Homo sapiens Histone H2B type 2-E (H2BC21) [Q16778]

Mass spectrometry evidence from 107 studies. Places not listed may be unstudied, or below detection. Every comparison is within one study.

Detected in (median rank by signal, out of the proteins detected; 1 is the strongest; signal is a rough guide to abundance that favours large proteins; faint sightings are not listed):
  Mast97 cells | #1 of 8700 (1 study)
  KCNR cells | #1 of 8700 (1 study)
  MAST109 cells | #2 of 8700 (1 study)
  Ewing sarcoma xenograft tumors (Homo sapiens with Mus musculus) | #3 of 5600 (1 study)
  HT-29 cells | #6 of 9400 (2 studies, 3 to 8)
  SEM cells | #6 of 8100 (1 study)
  KBM-7 cells | #9 of 7500 (1 study)
  CHLA-266 cells | #6 of 2700 (1 study)
  ovarian tumor | #10 of 7300 (1 study)
  N/TERT-1 keratinocytes | #10 of 6900 (1 study)
  placental villi | #8 of 3200 (1 study)
  BeWo b30 cells | #10 of 3400 (1 study)
  nasal mucosa | #12 of 4000 (1 study)
  HMC3 cells | #20 of 8200 (1 study)
  placental villi (Homo sapiens with Zika virus) | #13 of 3200 (1 study)
  tumor pericytes | #22 of 5600 (1 study)
  BT-549 cells | #26 of 5200 (2 studies, 2 to 51)
  PSN1 cells | #61 of 8900 (1 study)
  SK-N-BE(2)-C cells | #46 of 4700 (1 study)
  vertebral bone | #13 of 360 (1 study)
  peripheral blood AML blasts | #67 of 5500 (1 study)
  SW620 cells | #64 of 4700 (2 studies, 1 to 130)
  peripheral blood leukemia cells | #72 of 5500 (1 study)
  3D intestinal model | #32 of 1100 (1 study)
  AML blasts | #81 of 5000 (1 study)
  LUHMES cells | #84 of 4700 (2 studies, 14 to 160)
  SW480 cells | #90 of 5300 (4 studies, 5 to 320)
  3D intestinal model (Homo sapiens with Entamoeba histolytica) | #47 of 1200 (1 study)
  LNCaP AI cells | #110 of 6700 (1 study)
  C-33 A cells | #56 of 1400 (1 study)
  glioma stem cells | #98 of 3600 (1 study)
  ocular surface | #68 of 1600 (1 study)
  dermal microvascular endothelial cells | #140 of 6500 (1 study)
  naive T cells | #130 of 5400 (1 study)
  GAMG cells | #150 of 6600 (1 study)
  A549 cells (Homo sapiens with Simian adenovirus Y25 with Severe acute respiratory syndrome coronavirus 2) | #150 of 6400 (1 study)
  OMM2.3 cells | #110 of 3300 (1 study)
  BT12 cells | #95 of 2400 (1 study)
  MCF7-TR cells | #120 of 3100 (1 study)
  SQ20B cells | #140 of 3200 (1 study)
  CD34+ bone marrow cells | #170 of 4100 (1 study)
  GSC456 glioblastoma stem cells | #220 of 7000 (1 study)
  SiHa cells | #100 of 1400 (1 study)
  JSQ-3 cells | #160 of 3300 (1 study)
  A549-ACE2 cells | #210 of 5100 (1 study)
  A549-ACE2 cells (Homo sapiens with Severe acute respiratory syndrome coronavirus 2) | #220 of 5200 (1 study)
  MRC-5 cells (Homo sapiens with Simian adenovirus Y25 with Severe acute respiratory syndrome coronavirus 2) | #270 of 5900 (1 study)
  memory T cells | #300 of 5500 (1 study)
  myocardium | #230 of 2800 (1 study)
  MRC-5 cells | #340 of 5900 (1 study)
  JeKo-1 cells | #370 of 5500 (1 study)
  hair shaft | #100 of 440 (1 study)
  Burkitt lymphoma tumor | #360 of 4900 (1 study)
  mitral valve | #300 of 3000 (1 study)
  NLF cells | #330 of 3600 (1 study)
  liver spheroids | #210 of 1500 (1 study)
  midbrain organoids | #280 of 2500 (1 study)
  SK-N-BE(2) cells (Homo sapiens with Human alphaherpesvirus 3) | #480 of 5600 (1 study)
  SK-N-BE(2) cells | #480 of 5600 (1 study)
  NBL-S cells | #400 of 3900 (1 study)
  LNCaP cells | #400 of 3400 (3 studies, 12 to 1600)
  SGBS preadipocytes | #410 of 2600 (1 study)
  hippocampal graft (Homo sapiens with Mus musculus) | #750 of 7600 (1 study)
  Kasumi-1 cells | #590 of 4200 (1 study)
  SCC61 cells | #550 of 3300 (1 study)
  vitreous humor | #290 of 540 (1 study)
  MEL202 R625G-DEG cells | #1100 of 7900 (1 study)
  endothelial cells | #900 of 4300 (1 study)
  luminal progenitor cells | #1100 of 5800 (1 study)
  HepaRG cells | #680 of 2200 (1 study)
  muscle-tendon tissue | #800 of 3000 (1 study)
  BxPC-3 cells | #870 of 3400 (2 studies, 820 to 920)
  CD34+ hematopoietic stem/progenitor cells | #1400 of 7000 (1 study)
  PANC-1 and stellate cell co-culture | #790 of 2200 (1 study)
  kidney tubular epithelial cells | #1800 of 9200 (1 study)
  A549 cells (Homo sapiens with Human adenovirus C serotype 5) | #1400 of 5600 (1 study)
  embryoid bodies | #2600 of 9500 (1 study)
  synovial fibroblasts | #1300 of 2200 (1 study)
  LM2 cells | #2500 of 7400 (1 study)

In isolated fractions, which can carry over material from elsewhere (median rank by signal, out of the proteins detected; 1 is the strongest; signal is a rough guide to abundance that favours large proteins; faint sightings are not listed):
  kidney tubulointerstitium, extracellular matrix-enriched fraction | #2 of 1500 (1 study)
  NCCIT cells, membranes | #6 of 3400 (1 study)
  Jurkat cells, extracellular vesicles | #10 of 1600 (1 study)
  SU-DHL-5 cells, chromatin | #20 of 3400 (1 study)
  HEK293T cells, extracellular vesicles | #21 of 2100 (2 studies)
  keratinocytes, culture medium | #16 of 1200 (1 study)
  naive pluripotent stem cells, chromatin | #45 of 5600 (1 study)
  HCT116 cells, nucleoli | #19 of 970 (1 study)
  lung, insoluble fraction | #23 of 1400 (1 study)
  liver, RIPA-insoluble fraction | #26 of 1600 (1 study)
  kidney organoids, cellular fraction | #60 of 4100 (1 study)
  HEK293 cells, chromatin | #65 of 4500 (1 study)
  PLB-985 cells, extracellular vesicles | #40 of 1500 (1 study)
  PLB-985 cells, extracellular vesicles (Homo sapiens with Aspergillus fumigatus) | #51 of 1500 (1 study)
  breast cancer bone metastatic cells, Dact1 condensates | #50 of 1100 (1 study)
  A549 cells, culture medium | #71 of 1400 (1 study)
  MT-2 cells, culture medium (Homo sapiens with human T-lymphotropic virus 1) | #57 of 830 (1 study)
  ARPE-19 cells, extracellular vesicles | #150 of 1700 (1 study)
  HCC4006 cells, culture medium | #140 of 850 (1 study)
  H3255 cells, culture medium | #140 of 840 (1 study)
  cingulate gyrus, sarkosyl-insoluble fraction | #230 of 1100 (1 study)
  lung fibroblasts, extracellular matrix | #230 of 850 (1 study)
  hippocampus, RIPA buffer extract | #710 of 4200 (1 study)
  retina, lysis buffer extract | #790 of 4400 (1 study)
  HCT116 cells, membranes | #870 of 3800 (1 study)
  retina, RIPA buffer extract | #1100 of 4600 (1 study)

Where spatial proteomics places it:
  chromatin | CFBE41o- cells
  nucleus | HEK293 cells

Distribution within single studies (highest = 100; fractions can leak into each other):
  SH-SY5Y cells 100, NBL-S cells 24, NLF cells 23
  fractions of DiFi cells: heavy extracellular vesicles 100, non-vesicular fraction 12, extracellular vesicles 3
  MCF10A cells 100, MDA-MB-231 cells 46, BT-549 cells 43

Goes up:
  human FreeStyle 293-F (HEK293) suspension cells | AAV5 triple transfection (72 h) vs mock transfection | 1.8-fold (n=3)
  RIPA-insoluble protein fraction of human liver tissue | severe alcohol-related hepatitis vs healthy liver | 3.2-fold (n=11)
  mitochondria isolated from COX4I1-knockout human MOLM-13 leukemia cells | wild-type COX4I1 cDNA vs empty vector | 1.7-fold (n=3)
  human SW620 colorectal adenocarcinoma cells vs human SW480 colorectal adenocarcinoma cells | SW620 vs SW480 cells | 1.4-fold (n=3)
  human THP-1 cells | DYRK1A inhibitor SM13797 (24 h) vs DMSO | 1.5-fold (n=3)

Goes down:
  aortic valve tissue from human patients | severe calcific aortic stenosis vs non-stenotic controls | 2.2-fold (n=9)
  human BT-549 breast cancer cells vs human MCF-10A breast epithelial cells | BT-549 triple-negative breast cancer cells vs non-tumorigenic MCF-10A cells | 2.2-fold (n=9)
  3D primary human hepatocyte liver spheroids | free fatty acids vs normal medium | 1.4-fold (n=6)
  single human MDA cells | fixed for 24 h (0.3) vs fresh | 1.7-fold (n=19)
  single human MDA cells | fixed for 24 h (1) vs fresh | 2.4-fold (n=19)
  human MDA-MB-231 breast cancer cells vs human MCF-10A breast epithelial cells | MDA-MB-231 triple-negative breast cancer cells vs non-tumorigenic MCF-10A cells | 2-fold (n=9)
  human ReNcell neural stem cells differentiated into neurons | day 18 vs day 0 of neuronal induction, 3D culture | 2.6-fold (n=2)

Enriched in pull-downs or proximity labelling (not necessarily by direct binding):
  GFP pull-downs from chromatin-enriched fractions of human cells | GFP-ELOF1 pull-down vs GFP alone, untreated | 7.1-fold (n=4)
  GFP pull-downs from chromatin-enriched fractions of human cells | GFP-ELOF1 pull-down vs GFP alone, after UV | 4.9-fold (n=4)
  GFP pull-downs from chromatin-enriched fractions of human cells | mutant GFP-ELOF1 pull-down vs GFP alone, untreated | 9-fold (n=4)
  GFP pull-downs from chromatin-enriched fractions of human cells | mutant GFP-ELOF1 pull-down vs GFP alone, after UV | 6.4-fold (n=4)
  GFP-trap pull-downs from human HCT116 cells | GTPBP4-GFP pull-down vs untagged control | 4.1-fold (n=3)
  anti-V5 pull-downs from native lysates of human HEK293 cells transfected with EGFP or FIH-V5 | FIH-V5 pull-down vs EGFP control, native lysis | quantified only in FIH-V5 bait (n=4)
  anti-tag immunoprecipitates from human neural stem cells | histone H3.3 wild-type pull-down vs control pull-down | 34-fold (n=3)
  anti-tag immunoprecipitates from human neural stem cells | histone H3.3 G34R pull-down vs control pull-down | 24-fold (n=2)

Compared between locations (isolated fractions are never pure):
  conditioned medium of human DiFi colorectal cancer cells | exomeres vs extracellular vesicle pellet, 2D culture | 2.2-fold higher (n=3)
  conditioned medium of human DiFi colorectal cancer cells | supermeres vs extracellular vesicle pellet, 2D culture | 2.2-fold lower (n=3)
  conditioned medium of human DiFi colorectal cancer cells grown in a 3D hollow-fiber bioreactor | heavy EVs vs small EVs | 56-fold higher (n=4)
  conditioned medium of human DiFi colorectal cancer cells grown in a 3D hollow-fiber bioreactor | non-vesicular fraction vs small EVs | 3.2-fold higher (n=4)
  human SW480 colorectal cancer cells | small extracellular vesicles vs cell lysate | 4.2-fold lower (n=3)
  human SW480 colorectal cancer cells | large extracellular vesicles vs cell lysate | 7.6-fold lower (n=3)
  human SW480 colorectal cancer cells | small membrane-bound remnants vs cell lysate | 4.3-fold higher (n=3)
  human SW620 colorectal cancer cells | small extracellular vesicles vs cell lysate | 26-fold lower (n=3)
  human SW620 colorectal cancer cells | large extracellular vesicles vs cell lysate | 54-fold lower (n=3)
  human SW620 colorectal cancer cells | small membrane-bound remnants vs cell lysate | 4.7-fold lower (n=3)

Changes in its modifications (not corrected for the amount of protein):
  S39 phosphorylation (Q16778): human MM.1S multiple myeloma cells | 18 nM carfilzomib (24 h) vs DMSO | 6.8-fold higher (n=3)
  S39 phosphorylation (Q16778): human RPE-1 retinal pigment epithelial cells | DYRK1A(WT)-SFB overexpression vs parental | 4.3-fold lower (n=4)
  S39 phosphorylation (Q16778): human RPE-1 retinal pigment epithelial cells | kinase-dead DYRK1A(K188R)-SFB vs wild-type DYRK1A-SFB overexpression | 3.3-fold higher (n=4)
  Y41 phosphotyrosine (Q16778): orthotopic xenograft tumours of human HPAF-II pancreatic cancer cells in NSG mice | ETC-159 (56 h) vs vehicle | 3.5-fold higher (n=5)